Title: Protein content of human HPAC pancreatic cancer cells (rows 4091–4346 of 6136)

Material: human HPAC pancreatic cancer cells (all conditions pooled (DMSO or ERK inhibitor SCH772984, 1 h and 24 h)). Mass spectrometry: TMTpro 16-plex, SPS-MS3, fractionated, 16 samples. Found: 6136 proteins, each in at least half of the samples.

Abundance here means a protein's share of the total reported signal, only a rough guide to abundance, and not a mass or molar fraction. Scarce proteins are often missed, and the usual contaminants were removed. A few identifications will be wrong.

BLOC1S1: 16 ppm; NEDD4L: 16 ppm; CHD7: 16 ppm; PRKCZ: 16 ppm; RSL24D1: 16 ppm; RRP15: 16 ppm; KCTD10: 16 ppm; TRABD: 16 ppm; TM7SF3: 16 ppm; GRB7: 16 ppm; CYBA: 16 ppm; RBMS2: 16 ppm; HAUS1: 16 ppm; CCDC9B: 16 ppm; FAM177A1: 16 ppm; OGFOD1: 16 ppm; UGGT2: 16 ppm.
PCLAF: 15 ppm; CDCA5: 15 ppm; CBL: 15 ppm; ARL8A: 15 ppm; PIGU: 15 ppm; SMC5: 15 ppm; SERPINB8: 15 ppm; LAMTOR3: 15 ppm; CFAP20: 15 ppm; FBXO38: 15 ppm; MTMR1: 15 ppm; COG8: 15 ppm; TMLHE: 15 ppm; CLNS1A: 15 ppm; EXOC6: 15 ppm; HPGD: 15 ppm; TBC1D2B: 15 ppm.
SIX4: 15 ppm; STXBP1: 15 ppm; PAXBP1: 15 ppm; PRSS22: 15 ppm; NDUFAF4: 15 ppm; PDRG1: 15 ppm; RASA3: 15 ppm; DGKE: 15 ppm; ZNF703: 15 ppm; HS1BP3: 15 ppm; PUSL1: 15 ppm; MARCHF5: 15 ppm; CREB1: 15 ppm; NUDT16L1: 15 ppm; WDR48: 15 ppm; COQ5: 15 ppm; TOM1L1: 15 ppm.
BCOR: 15 ppm; LYPD3: 15 ppm; TENT5A: 15 ppm; TRPS1: 15 ppm; PTCD1: 15 ppm; DCK: 15 ppm; ZGPAT: 15 ppm; ZHX2: 15 ppm; CLCN3: 15 ppm; INTS6: 15 ppm; SYNGR2: 15 ppm; ATP6V0C: 15 ppm; TNIP1: 15 ppm; CEP97: 15 ppm; POFUT2: 15 ppm; LPCAT4: 15 ppm; CNOT8: 15 ppm.
CHTF18: 15 ppm; HELB: 15 ppm; OMA1: 15 ppm; TRAPPC2L: 15 ppm; PRKRIP1: 15 ppm; MAP3K7: 15 ppm; STX17: 15 ppm; RFX1: 15 ppm; COG7: 15 ppm; SS18: 15 ppm; C17orf75: 15 ppm; HOXA3/HOXD3: 15 ppm; MRPL10: 15 ppm; PHF2: 15 ppm; ARFIP2: 15 ppm; RIPK4: 15 ppm; CHFR: 15 ppm.
CENPV: 15 ppm; RCE1: 15 ppm; TTC9C: 15 ppm; TTI1: 15 ppm; FIS1: 15 ppm; COMMD4: 15 ppm; UBN2: 15 ppm; PRORP: 15 ppm; CHCHD4: 15 ppm; TIMM21: 14 ppm; MED14: 14 ppm; DPH5: 14 ppm; SLC38A10: 14 ppm; PAM16: 14 ppm; SELENOO: 14 ppm; CCDC97: 14 ppm; BACC1: 14 ppm.
ARID2: 14 ppm; PATL1: 14 ppm; MADD: 14 ppm; MAFF: 14 ppm; ANAPC4: 14 ppm; FNBP4: 14 ppm; DICER1: 14 ppm; MFN1: 14 ppm; HJURP: 14 ppm; TRAPPC1: 14 ppm; POLR2D: 14 ppm; STK3: 14 ppm; SERINC5: 14 ppm; DPCD: 14 ppm; TRMT11: 14 ppm; CYTH2: 14 ppm; QSOX2: 14 ppm.
FAM111A: 14 ppm; SETD2: 14 ppm; MAPRE2: 14 ppm; SNRPF: 14 ppm; BRD9: 14 ppm; APOO: 14 ppm; GATC: 14 ppm; PSMG2: 14 ppm; RNF17: 14 ppm; CEP250: 14 ppm; BOD1: 14 ppm; GDF15: 14 ppm; PPIP5K2: 14 ppm; UXS1: 14 ppm; ARHGEF10L: 14 ppm; SEC11C: 14 ppm; ZDHHC20: 14 ppm.
KLK10: 14 ppm; NDUFB9: 14 ppm; LRRC42: 14 ppm; C1orf226: 14 ppm; RAB23: 14 ppm; RBMX2: 14 ppm; CEP55: 14 ppm; RBMXL1: 14 ppm; RLIG1: 14 ppm; FAT4: 14 ppm; SHOC2: 14 ppm; LRATD2: 14 ppm; ASH1L: 14 ppm; MARCHF6: 14 ppm; DENND10/DENND10P1: 14 ppm; FUCA1: 14 ppm; BIRC5: 14 ppm.
PITHD1: 14 ppm; MYH6/MYH7: 14 ppm; SMIM12: 14 ppm; CENPE: 14 ppm; CTDSPL2: 14 ppm; CENPB: 14 ppm; KLK6: 14 ppm; BRD8: 14 ppm; UCKL1: 14 ppm; KMT2A: 14 ppm; NARS2: 14 ppm; ARPIN: 14 ppm; ENPP4: 14 ppm; OTUD6B: 14 ppm; RREB1: 14 ppm; MTMR6: 14 ppm; MKLN1: 14 ppm.
CEP85: 14 ppm; GPAT4: 14 ppm; TAF4: 14 ppm; ZFTRAF1: 14 ppm; SEPTIN6: 14 ppm; ZBTB8OS: 14 ppm; GNL3L: 13 ppm; FOXP1: 13 ppm; HOXA10: 13 ppm; RHOD: 13 ppm; EIF2AK4: 13 ppm; POLA2: 13 ppm; RBCK1: 13 ppm; STIM1: 13 ppm; ATP6AP2: 13 ppm; COMMD10: 13 ppm; TRIM26: 13 ppm.
NUDT16: 13 ppm; SMYD3: 13 ppm; GTSE1: 13 ppm; HIRIP3: 13 ppm; KRAS: 13 ppm; SPECC1: 13 ppm; SMG9: 13 ppm; ISCU: 13 ppm; RABEP2: 13 ppm; BBX: 13 ppm; SCAMP2: 13 ppm; CNNM4: 13 ppm; MICALL2: 13 ppm; MTX3: 13 ppm; STEEP1: 13 ppm; CCNA2: 13 ppm; USP19: 13 ppm.
METTL14: 13 ppm; SYK: 13 ppm; NCAPH2: 13 ppm; C8orf82: 13 ppm; PDE4DIP: 13 ppm; SEMA3C: 13 ppm; MRPL35: 13 ppm; INPP4A: 13 ppm; MPHOSPH6: 13 ppm; CNKSR1: 13 ppm; MOCS3: 13 ppm; TUBGCP4: 13 ppm; CENPC: 13 ppm; CHDH: 13 ppm; ERCC5: 13 ppm; PTGFRN: 13 ppm; CARD11: 13 ppm.
ESAM: 13 ppm; GTF2H3: 13 ppm; MTFP1: 13 ppm; COX7A2L: 13 ppm; FASTKD5: 13 ppm; DDX59: 13 ppm; OSGEPL1: 13 ppm; TLE1: 13 ppm; HERC2: 13 ppm; TIA1: 13 ppm; HDAC3: 13 ppm; RALGAPA1: 13 ppm; TMEM87B: 13 ppm; ALDH5A1: 13 ppm; CIR1: 13 ppm; CSRP2: 13 ppm; PNISR: 13 ppm.
SLCO4A1: 13 ppm; TGFB1: 13 ppm; SH3BP5L: 13 ppm; TBC1D10B: 13 ppm; SCPEP1: 13 ppm; CLN5: 13 ppm; FOSL1: 13 ppm; GLTP: 13 ppm; EVI5: 13 ppm; EMB: 13 ppm; GSTCD: 13 ppm; WRN: 13 ppm; RAB20: 13 ppm; ALG8: 13 ppm; ZNF787: 13 ppm; BLOC1S2: 13 ppm; PHKB: 13 ppm.
PROCR: 13 ppm.